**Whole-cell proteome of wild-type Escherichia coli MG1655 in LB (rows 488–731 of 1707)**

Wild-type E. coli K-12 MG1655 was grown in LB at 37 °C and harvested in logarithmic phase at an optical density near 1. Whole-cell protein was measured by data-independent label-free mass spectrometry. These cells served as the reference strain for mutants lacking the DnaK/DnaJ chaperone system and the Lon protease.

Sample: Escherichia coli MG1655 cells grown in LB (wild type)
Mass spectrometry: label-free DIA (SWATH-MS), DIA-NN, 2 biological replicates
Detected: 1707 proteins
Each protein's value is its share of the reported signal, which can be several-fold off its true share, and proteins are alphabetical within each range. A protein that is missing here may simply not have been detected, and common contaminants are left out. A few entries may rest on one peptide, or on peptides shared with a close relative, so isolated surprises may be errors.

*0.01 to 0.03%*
{"Gene": "acnA", "Accession": "P25516", "Description": "Aconitate hydratase A"}
{"Gene": "acrB", "Accession": "P31224", "Description": "Multidrug efflux pump subunit AcrB"}
{"Gene": "add", "Accession": "P22333", "Description": "Adenosine deaminase"}
{"Gene": "ade", "Accession": "P31441", "Description": "Adenine deaminase"}
{"Gene": "aphA", "Accession": "P0AE22", "Description": "Class B acid phosphatase"}
{"Gene": "arcB", "Accession": "P0AEC3", "Description": "Aerobic respiration control sensor protein ArcB"}
{"Gene": "aroB", "Accession": "P07639", "Description": "3-dehydroquinate synthase"}
{"Gene": "aroG", "Accession": "P0AB91", "Description": "Phospho-2-dehydro-3-deoxyheptonate aldolase, Phe-sensitive"}
{"Gene": "atpC", "Accession": "P0A6E6", "Description": "ATP synthase epsilon chain"}
{"Gene": "bamB", "Accession": "P77774", "Description": "Outer membrane protein assembly factor BamB"}
{"Gene": "bamE", "Accession": "P0A937", "Description": "Outer membrane protein assembly factor BamE"}
{"Gene": "bglX", "Accession": "P33363", "Description": "Periplasmic beta-glucosidase"}
{"Gene": "bioD2", "Accession": "P0A6E9", "Description": "ATP-dependent dethiobiotin synthetase BioD 2"}
{"Gene": "btuE", "Accession": "P06610", "Description": "Thioredoxin/glutathione peroxidase BtuE"}
{"Gene": "carA", "Accession": "P0A6F1", "Description": "Carbamoyl phosphate synthase small chain"}
{"Gene": "cdd", "Accession": "P0ABF6", "Description": "Cytidine deaminase"}
{"Gene": "clpA", "Accession": "P0ABH9", "Description": "ATP-dependent Clp protease ATP-binding subunit ClpA"}
{"Gene": "cmk", "Accession": "P0A6I0", "Description": "Cytidylate kinase"}
{"Gene": "cpdB", "Accession": "P08331", "Description": "2',3'-cyclic-nucleotide 2'-phosphodiesterase/3'-nucleotidase"}
{"Gene": "cpoB", "Accession": "P45955", "Description": "Cell division coordinator CpoB"}
{"Gene": "crl", "Accession": "P24251", "Description": "Sigma factor-binding protein Crl"}
{"Gene": "cspB", "Accession": "P36995", "Description": "Cold shock-like protein CspB"}
{"Gene": "cspD", "Accession": "P0A968", "Description": "Cold shock-like protein CspD"}
{"Gene": "csrA", "Accession": "P69913", "Description": "Carbon storage regulator"}
{"Gene": "cydB", "Accession": "P0ABK2", "Description": "Cytochrome bd-I ubiquinol oxidase subunit 2"}
{"Gene": "cyoB", "Accession": "P0ABI8", "Description": "Cytochrome bo(3) ubiquinol oxidase subunit 1"}
{"Gene": "cysQ", "Accession": "P22255", "Description": "3'(2'),5'-bisphosphate nucleotidase CysQ"}
{"Gene": "dacC", "Accession": "P08506", "Description": "D-alanyl-D-alanine carboxypeptidase DacC"}
{"Gene": "damX", "Accession": "P11557", "Description": "Cell division protein DamX"}
{"Gene": "dcd", "Accession": "P28248", "Description": "dCTP deaminase"}
{"Gene": "dcrB", "Accession": "P0AEE1", "Description": "Inner membrane lipoprotein DcrB"}
{"Gene": "dctA", "Accession": "P0A830", "Description": "Aerobic C4-dicarboxylate transport protein"}
{"Gene": "deaD", "Accession": "P0A9P6", "Description": "ATP-dependent RNA helicase DeaD"}
{"Gene": "def", "Accession": "P0A6K3", "Description": "Peptide deformylase"}
{"Gene": "degQ", "Accession": "P39099", "Description": "Periplasmic pH-dependent serine endoprotease DegQ"}
{"Gene": "deoC", "Accession": "P0A6L0", "Description": "Deoxyribose-phosphate aldolase"}
{"Gene": "der", "Accession": "P0A6P5", "Description": "GTPase Der"}
{"Gene": "dld", "Accession": "P06149", "Description": "Quinone-dependent D-lactate dehydrogenase"}
{"Gene": "dmsB", "Accession": "P18776", "Description": "Anaerobic dimethyl sulfoxide reductase chain B"}
{"Gene": "dnaN", "Accession": "P0A988", "Description": "Beta sliding clamp"}
{"Gene": "dolP", "Accession": "P64596", "Description": "Outer membrane lipoprotein DolP"}
{"Gene": "dsbC", "Accession": "P0AEG6", "Description": "Thiol:disulfide interchange protein DsbC"}
{"Gene": "dsdA", "Accession": "P00926", "Description": "D-serine dehydratase"}
{"Gene": "dut", "Accession": "P06968", "Description": "Deoxyuridine 5'-triphosphate nucleotidohydrolase"}
{"Gene": "ecnB", "Accession": "P0ADB7", "Description": "Entericidin B"}
{"Gene": "entF", "Accession": "P11454", "Description": "Enterobactin synthase component F"}
{"Gene": "fdhE", "Accession": "P13024", "Description": "Protein FdhE"}
{"Gene": "fdnG/fdoG", "Accession": "P24183", "Description": "Formate dehydrogenase, nitrate-inducible, major subunit"}
{"Gene": "fdoG", "Accession": "P32176", "Description": "Formate dehydrogenase-O major subunit"}
{"Gene": "fdoH", "Accession": "P0AAJ5", "Description": "Formate dehydrogenase-O iron-sulfur subunit"}
{"Gene": "fecA", "Accession": "P13036", "Description": "Fe(3+) dicitrate transport protein FecA"}
{"Gene": "fis", "Accession": "P0A6R3", "Description": "DNA-binding protein Fis"}
{"Gene": "fmt", "Accession": "P23882", "Description": "Methionyl-tRNA formyltransferase"}
{"Gene": "folE", "Accession": "P0A6T5", "Description": "GTP cyclohydrolase 1"}
{"Gene": "folX", "Accession": "P0AC19", "Description": "Dihydroneopterin triphosphate 2'-epimerase"}
{"Gene": "frdC", "Accession": "P0A8Q0", "Description": "Fumarate reductase subunit C"}
{"Gene": "frmA", "Accession": "P25437", "Description": "S-(hydroxymethyl)glutathione dehydrogenase"}
{"Gene": "frsA", "Accession": "P04335", "Description": "Esterase FrsA"}
{"Gene": "fruA", "Accession": "P20966", "Description": "PTS system fructose-specific EIIB'BC component"}
{"Gene": "fruB", "Accession": "P69811", "Description": "Multiphosphoryl transfer protein"}
{"Gene": "fruK", "Accession": "P0AEW9", "Description": "1-phosphofructokinase"}
{"Gene": "ftsY", "Accession": "P10121", "Description": "Signal recognition particle receptor FtsY"}
{"Gene": "fumB", "Accession": "P14407", "Description": "Fumarate hydratase class I, anaerobic"}
{"Gene": "galK", "Accession": "P0A6T3", "Description": "Galactokinase"}
{"Gene": "galM", "Accession": "P0A9C3", "Description": "Aldose 1-epimerase"}
{"Gene": "garR", "Accession": "P0ABQ2", "Description": "2-hydroxy-3-oxopropionate reductase"}
{"Gene": "ghrB", "Accession": "P37666", "Description": "Glyoxylate/hydroxypyruvate reductase B"}
{"Gene": "glk", "Accession": "P0A6V8", "Description": "Glucokinase"}
{"Gene": "glmU", "Accession": "P0ACC7", "Description": "Bifunctional protein GlmU"}
{"Gene": "glpA", "Accession": "P0A9C0", "Description": "Anaerobic glycerol-3-phosphate dehydrogenase subunit A"}
{"Gene": "glpB", "Accession": "P13033", "Description": "Anaerobic glycerol-3-phosphate dehydrogenase subunit B"}
{"Gene": "glpF", "Accession": "P0AER0", "Description": "Glycerol uptake facilitator protein"}
{"Gene": "glpX", "Accession": "P0A9C9", "Description": "Fructose-1,6-bisphosphatase 1 class 2"}
{"Gene": "gmk", "Accession": "P60546", "Description": "Guanylate kinase"}
{"Gene": "gor", "Accession": "P06715", "Description": "Glutathione reductase"}
{"Gene": "gpr", "Accession": "Q46851", "Description": "L-glyceraldehyde 3-phosphate reductase"}
{"Gene": "grxB", "Accession": "P0AC59", "Description": "Glutaredoxin 2"}
{"Gene": "gshA", "Accession": "P0A6W9", "Description": "Glutamate--cysteine ligase"}
{"Gene": "gshB", "Accession": "P04425", "Description": "Glutathione synthetase"}
{"Gene": "hemC", "Accession": "P06983", "Description": "Porphobilinogen deaminase"}
{"Gene": "hemX", "Accession": "P09127", "Description": "Protein HemX"}
{"Gene": "hemY", "Accession": "P0ACB7", "Description": "Protein HemY"}
{"Gene": "hpt", "Accession": "P0A9M2", "Description": "Hypoxanthine phosphoribosyltransferase"}
{"Gene": "hsdM", "Accession": "P08957", "Description": "Type I restriction enzyme EcoKI methylase subunit"}
{"Gene": "hsdR", "Accession": "P08956", "Description": "Type I restriction enzyme EcoKI endonuclease subunit"}
{"Gene": "hxpB", "Accession": "P77247", "Description": "Hexitol phosphatase B"}
{"Gene": "hybO", "Accession": "P69741", "Description": "Hydrogenase-2 small chain"}
{"Gene": "iscA", "Accession": "P0AAC8", "Description": "Iron-binding protein IscA"}
{"Gene": "ispG", "Accession": "P62620", "Description": "4-hydroxy-3-methylbut-2-en-1-yl diphosphate synthase (flavodoxin)"}
{"Gene": "kdgR", "Accession": "P76268", "Description": "HTH-type transcriptional regulator KdgR"}
{"Gene": "kdsB", "Accession": "P04951", "Description": "3-deoxy-manno-octulosonate cytidylyltransferase"}
{"Gene": "ldhA", "Accession": "P52643", "Description": "D-lactate dehydrogenase"}
{"Gene": "lpoB", "Accession": "P0AB38", "Description": "Penicillin-binding protein activator LpoB"}
{"Gene": "lptD", "Accession": "P31554", "Description": "LPS-assembly protein LptD"}
{"Gene": "lpxA", "Accession": "P0A722", "Description": "Acyl-[acyl-carrier-protein]--UDP-N-acetylglucosamine O-acyltransferase"}
{"Gene": "maeA", "Accession": "P26616", "Description": "NAD-dependent malic enzyme"}
{"Gene": "malQ", "Accession": "P15977", "Description": "4-alpha-glucanotransferase"}
{"Gene": "manZ", "Accession": "P69805", "Description": "PTS system mannose-specific EIID component"}
{"Gene": "map", "Accession": "P0AE18", "Description": "Methionine aminopeptidase"}
{"Gene": "mdaB", "Accession": "P0AEY5", "Description": "NADPH:quinone oxidoreductase MdaB"}
{"Gene": "menB", "Accession": "P0ABU0", "Description": "1,4-dihydroxy-2-naphthoyl-CoA synthase"}
{"Gene": "mgtA", "Accession": "P0ABB8", "Description": "Magnesium-transporting ATPase, P-type 1"}
{"Gene": "miaB", "Accession": "P0AEI1", "Description": "tRNA-2-methylthio-N(6)-dimethylallyladenosine synthase"}
{"Gene": "mlaD", "Accession": "P64604", "Description": "Intermembrane phospholipid transport system binding protein MlaD"}
{"Gene": "moeA", "Accession": "P12281", "Description": "Molybdopterin molybdenumtransferase"}
{"Gene": "mpl", "Accession": "P37773", "Description": "UDP-N-acetylmuramate--L-alanyl-gamma-D-glutamyl-meso-2,6-diaminoheptandioate ligase"}
{"Gene": "mppA", "Accession": "P77348", "Description": "Periplasmic murein peptide-binding protein MppA"}
{"Gene": "mtfA", "Accession": "P76346", "Description": "Mlc titration factor A"}
{"Gene": "mukB", "Accession": "P22523", "Description": "Chromosome partition protein MukB"}
{"Gene": "murA", "Accession": "P0A749", "Description": "UDP-N-acetylglucosamine 1-carboxyvinyltransferase"}
{"Gene": "murE", "Accession": "P22188", "Description": "UDP-N-acetylmuramoyl-L-alanyl-D-glutamate--2,6-diaminopimelate ligase"}
{"Gene": "nadE", "Accession": "P18843", "Description": "NH(3)-dependent NAD(+) synthetase"}
{"Gene": "nagA", "Accession": "P0AF18", "Description": "N-acetylglucosamine-6-phosphate deacetylase"}
{"Gene": "napA", "Accession": "P33937", "Description": "Periplasmic nitrate reductase"}
{"Gene": "ndh", "Accession": "P00393", "Description": "Type II NADH:quinone oxidoreductase"}
{"Gene": "nfsA", "Accession": "P17117", "Description": "Oxygen-insensitive NADPH nitroreductase"}
{"Gene": "nikA", "Accession": "P33590", "Description": "Nickel-binding periplasmic protein"}
{"Gene": "nirB", "Accession": "P08201", "Description": "Nitrite reductase (NADH) large subunit"}
{"Gene": "nlpD", "Accession": "P0ADA3", "Description": "Murein hydrolase activator NlpD"}
{"Gene": "nrdB", "Accession": "P69924", "Description": "Ribonucleoside-diphosphate reductase 1 subunit beta"}
{"Gene": "nuoB", "Accession": "P0AFC7", "Description": "NADH-quinone oxidoreductase subunit B"}
{"Gene": "obgE", "Accession": "P42641", "Description": "GTPase ObgE/CgtA"}
{"Gene": "ompX", "Accession": "P0A917", "Description": "Outer membrane protein X"}
{"Gene": "oppF", "Accession": "P77737", "Description": "Oligopeptide transport ATP-binding protein OppF"}
{"Gene": "panC", "Accession": "P31663", "Description": "Pantothenate synthetase"}
{"Gene": "parC", "Accession": "P0AFI2", "Description": "DNA topoisomerase 4 subunit A"}
{"Gene": "pdxB", "Accession": "P05459", "Description": "Erythronate-4-phosphate dehydrogenase"}
{"Gene": "pdxJ", "Accession": "P0A794", "Description": "Pyridoxine 5'-phosphate synthase"}
{"Gene": "pdxY", "Accession": "P77150", "Description": "Pyridoxal kinase PdxY"}
{"Gene": "pepA", "Accession": "P68767", "Description": "Cytosol aminopeptidase"}
{"Gene": "pepE", "Accession": "P0A7C6", "Description": "Peptidase E"}
{"Gene": "pfkB", "Accession": "P06999", "Description": "ATP-dependent 6-phosphofructokinase isozyme 2"}
{"Gene": "pflA", "Accession": "P0A9N4", "Description": "Pyruvate formate-lyase 1-activating enzyme"}
{"Gene": "phoP", "Accession": "P23836", "Description": "Transcriptional regulatory protein PhoP"}
{"Gene": "plsB", "Accession": "P0A7A7", "Description": "Glycerol-3-phosphate acyltransferase"}
{"Gene": "pmbA", "Accession": "P0AFK0", "Description": "Metalloprotease PmbA"}
{"Gene": "polA", "Accession": "P00582", "Description": "DNA polymerase I"}
{"Gene": "poxB", "Accession": "P07003", "Description": "Pyruvate dehydrogenase [ubiquinone]"}
{"Gene": "ppiA", "Accession": "P0AFL3", "Description": "Peptidyl-prolyl cis-trans isomerase A"}
{"Gene": "ppiC", "Accession": "P0A9L5", "Description": "Peptidyl-prolyl cis-trans isomerase C"}
{"Gene": "ppnN", "Accession": "P0ADR8", "Description": "Pyrimidine/purine nucleotide 5'-monophosphate nucleosidase"}
{"Gene": "ppnP", "Accession": "P0C037", "Description": "Pyrimidine/purine nucleoside phosphorylase"}
{"Gene": "prc", "Accession": "P23865", "Description": "Tail-specific protease"}
{"Gene": "preA", "Accession": "P25889", "Description": "NAD-dependent dihydropyrimidine dehydrogenase subunit PreA"}
{"Gene": "proB", "Accession": "P0A7B5", "Description": "Glutamate 5-kinase"}
{"Gene": "proC", "Accession": "P0A9L8", "Description": "Pyrroline-5-carboxylate reductase"}
{"Gene": "proV", "Accession": "P14175", "Description": "Glycine betaine/proline betaine transport system ATP-binding protein ProV"}
{"Gene": "proX", "Accession": "P0AFM2", "Description": "Glycine betaine/proline betaine-binding periplasmic protein"}
{"Gene": "proXp-y", "Accession": "P64483", "Description": "Multifunctional Ser/Thr-tRNA deacylase ProXp-y"}
{"Gene": "purR", "Accession": "P0ACP7", "Description": "HTH-type transcriptional repressor PurR"}
{"Gene": "purU", "Accession": "P37051", "Description": "Formyltetrahydrofolate deformylase"}
{"Gene": "putA", "Accession": "P09546", "Description": "Bifunctional protein PutA"}
{"Gene": "queA", "Accession": "P0A7F9", "Description": "S-adenosylmethionine:tRNA ribosyltransferase-isomerase"}
{"Gene": "queE", "Accession": "P64554", "Description": "7-carboxy-7-deazaguanine synthase"}
{"Gene": "rbsK", "Accession": "P0A9J6", "Description": "Ribokinase"}
{"Gene": "rcsB", "Accession": "P0DMC7", "Description": "Transcriptional regulatory protein RcsB"}
{"Gene": "rcsF", "Accession": "P69411", "Description": "Outer membrane lipoprotein RcsF"}
{"Gene": "rdgB", "Accession": "P52061", "Description": "dITP/XTP pyrophosphatase"}
{"Gene": "rdgC", "Accession": "P36767", "Description": "Recombination-associated protein RdgC"}
{"Gene": "rhlB", "Accession": "P0A8J8", "Description": "ATP-dependent RNA helicase RhlB"}
{"Gene": "ribC", "Accession": "P0AFU8", "Description": "Riboflavin synthase"}
{"Gene": "rimM", "Accession": "P0A7X6", "Description": "Ribosome maturation factor RimM"}
{"Gene": "rimO", "Accession": "P0AEI4", "Description": "Ribosomal protein uS12 methylthiotransferase RimO"}
{"Gene": "rluB", "Accession": "P37765", "Description": "Ribosomal large subunit pseudouridine synthase B"}
{"Gene": "rnb", "Accession": "P30850", "Description": "Exoribonuclease 2"}
{"Gene": "rnc", "Accession": "P0A7Y0", "Description": "Ribonuclease 3"}
{"Gene": "rodZ", "Accession": "P27434", "Description": "Cytoskeleton protein RodZ"}
{"Gene": "rraB", "Accession": "P0AF90", "Description": "Regulator of ribonuclease activity B"}
{"Gene": "rsmB", "Accession": "P36929", "Description": "Ribosomal RNA small subunit methyltransferase B"}
{"Gene": "rsmC", "Accession": "P39406", "Description": "Ribosomal RNA small subunit methyltransferase C"}
{"Gene": "rsuA", "Accession": "P0AA43", "Description": "Ribosomal small subunit pseudouridine synthase A"}
{"Gene": "sdaA/sdaB/tdcG", "Accession": "P16095", "Description": "L-serine dehydratase 1"}
{"Gene": "sdaB", "Accession": "P30744", "Description": "L-serine dehydratase 2"}
{"Gene": "sdaC", "Accession": "P0AAD6", "Description": "Serine transporter SdaC"}
{"Gene": "secD", "Accession": "P0AG90", "Description": "Protein translocase subunit SecD"}
{"Gene": "secG", "Accession": "P0AG99", "Description": "Protein-export membrane protein SecG"}
{"Gene": "slyA", "Accession": "P0A8W2", "Description": "Transcriptional regulator SlyA"}
{"Gene": "smpB", "Accession": "P0A832", "Description": "SsrA-binding protein"}
{"Gene": "solA", "Accession": "P40874", "Description": "N-methyl-L-tryptophan oxidase"}
{"Gene": "srlE", "Accession": "P56580", "Description": "PTS system glucitol/sorbitol-specific EIIB component"}
{"Gene": "srmB", "Accession": "P21507", "Description": "ATP-dependent RNA helicase SrmB"}
{"Gene": "sseA", "Accession": "P31142", "Description": "3-mercaptopyruvate sulfurtransferase"}
{"Gene": "suhB", "Accession": "P0ADG4", "Description": "Nus factor SuhB"}
{"Gene": "tatE", "Accession": "P0A843", "Description": "Sec-independent protein translocase protein TatE"}
{"Gene": "tcyJ", "Accession": "P0AEM9", "Description": "L-cystine-binding protein TcyJ"}
{"Gene": "tdcC", "Accession": "P0AAD8", "Description": "Threonine/serine transporter TdcC"}
{"Gene": "tdcD", "Accession": "P11868", "Description": "Propionate kinase"}
{"Gene": "thiI", "Accession": "P77718", "Description": "tRNA sulfurtransferase"}
{"Gene": "tldD", "Accession": "P0AGG8", "Description": "Metalloprotease TldD"}
{"Gene": "topA", "Accession": "P06612", "Description": "DNA topoisomerase 1"}
{"Gene": "tsaB", "Accession": "P76256", "Description": "tRNA threonylcarbamoyladenosine biosynthesis protein TsaB"}
{"Gene": "udk", "Accession": "P0A8F4", "Description": "Uridine kinase"}
{"Gene": "ushA", "Accession": "P07024", "Description": "Protein UshA"}
{"Gene": "uspG", "Accession": "P39177", "Description": "Universal stress protein UP12"}
{"Gene": "uxuB", "Accession": "P39160", "Description": "D-mannonate oxidoreductase"}
{"Gene": "yajD", "Accession": "P0AAQ2", "Description": "Putative HNH nuclease YajD"}
{"Gene": "ybaB", "Accession": "P0A8B5", "Description": "Nucleoid-associated protein YbaB"}
{"Gene": "ybaY", "Accession": "P77717", "Description": "Uncharacterized lipoprotein YbaY"}
{"Gene": "ybcJ", "Accession": "P0AAS7", "Description": "Putative RNA-binding protein YbcJ"}
{"Gene": "ybgI", "Accession": "P0AFP6", "Description": "GTP cyclohydrolase 1 type 2 homolog"}
{"Gene": "ybhA", "Accession": "P21829", "Description": "Pyridoxal phosphate phosphatase YbhA"}
{"Gene": "ybhC", "Accession": "P46130", "Description": "Putative acyl-CoA thioester hydrolase YbhC"}
{"Gene": "ybiB", "Accession": "P30177", "Description": "Uncharacterized protein YbiB"}
{"Gene": "ybiT", "Accession": "P0A9U3", "Description": "Probable ATP-binding protein YbiT"}
{"Gene": "ycaC", "Accession": "P21367", "Description": "Probable hydrolase YcaC"}
{"Gene": "ycaO", "Accession": "P75838", "Description": "Ribosomal protein S12 methylthiotransferase accessory factor YcaO"}
{"Gene": "ycaR", "Accession": "P0AAZ7", "Description": "UPF0434 protein YcaR"}
{"Gene": "yccU", "Accession": "P75874", "Description": "Uncharacterized protein YccU"}
{"Gene": "ycdX", "Accession": "P75914", "Description": "Probable phosphatase YcdX"}
{"Gene": "ycdY", "Accession": "P75915", "Description": "Chaperone protein YcdY"}
{"Gene": "yceD", "Accession": "P0AB28", "Description": "Large ribosomal RNA subunit accumulation protein YceD"}
{"Gene": "yceH", "Accession": "P29217", "Description": "UPF0502 protein YceH"}
{"Gene": "ycfP", "Accession": "P0A8E1", "Description": "UPF0227 protein YcfP"}
{"Gene": "yciI", "Accession": "P0AB55", "Description": "Protein YciI"}
{"Gene": "yciN", "Accession": "P0AB61", "Description": "Protein YciN"}
{"Gene": "yciO", "Accession": "P0AFR4", "Description": "Uncharacterized protein YciO"}
{"Gene": "ydbK", "Accession": "P52647", "Description": "Probable pyruvate-flavodoxin oxidoreductase"}
{"Gene": "ydgA", "Accession": "P77804", "Description": "Protein YdgA"}
{"Gene": "ydhF", "Accession": "P76187", "Description": "Oxidoreductase YdhF"}
{"Gene": "ydjA", "Accession": "P0ACY1", "Description": "Putative NAD(P)H nitroreductase YdjA"}
{"Gene": "yecD", "Accession": "P0ADI7", "Description": "Isochorismatase family protein YecD"}
{"Gene": "yedD", "Accession": "P31063", "Description": "Uncharacterized lipoprotein YedD"}
{"Gene": "yeeN", "Accession": "P0A8A2", "Description": "Probable transcriptional regulatory protein YeeN"}
{"Gene": "yejL", "Accession": "P0AD24", "Description": "UPF0352 protein YejL"}
{"Gene": "yfcE", "Accession": "P67095", "Description": "Phosphodiesterase YfcE"}
{"Gene": "yfeX", "Accession": "P76536", "Description": "Dye-decolorizing peroxidase YfeX"}
{"Gene": "yfgD", "Accession": "P76569", "Description": "Uncharacterized protein YfgD"}
{"Gene": "yfiF", "Accession": "P0AGJ5", "Description": "Uncharacterized tRNA/rRNA methyltransferase YfiF"}
{"Gene": "yggL", "Accession": "P38521", "Description": "Uncharacterized protein YggL"}
{"Gene": "ygiM", "Accession": "P0ADT8", "Description": "Uncharacterized protein YgiM"}
{"Gene": "yhfA", "Accession": "P0ADX1", "Description": "Protein YhfA"}
{"Gene": "yhgF", "Accession": "P46837", "Description": "Protein YhgF"}
{"Gene": "yiaD", "Accession": "P37665", "Description": "Probable lipoprotein YiaD"}
{"Gene": "yicC", "Accession": "P23839", "Description": "Endoribonuclease YicC"}
{"Gene": "yidC", "Accession": "P25714", "Description": "Membrane protein insertase YidC"}
{"Gene": "yihI", "Accession": "P0A8H6", "Description": "Der GTPase-activating protein YihI"}
{"Gene": "yihX", "Accession": "P0A8Y3", "Description": "Alpha-D-glucose 1-phosphate phosphatase YihX"}
{"Gene": "yjiA", "Accession": "P24203", "Description": "Zinc chaperone YjiA"}
{"Gene": "ykgE", "Accession": "P77252", "Description": "Uncharacterized protein YkgE"}
{"Gene": "ynfB", "Accession": "P76170", "Description": "UPF0482 protein YnfB"}
{"Gene": "ynfF", "Accession": "P77783", "Description": "Probable dimethyl sulfoxide reductase chain YnfF"}
{"Gene": "ynfG/dmsB", "Accession": "P0AAJ1", "Description": "Probable anaerobic dimethyl sulfoxide reductase chain YnfG"}
{"Gene": "yoaB", "Accession": "P0AEB7", "Description": "RutC family protein YoaB"}
{"Gene": "zapB", "Accession": "P0AF36", "Description": "Cell division protein ZapB"}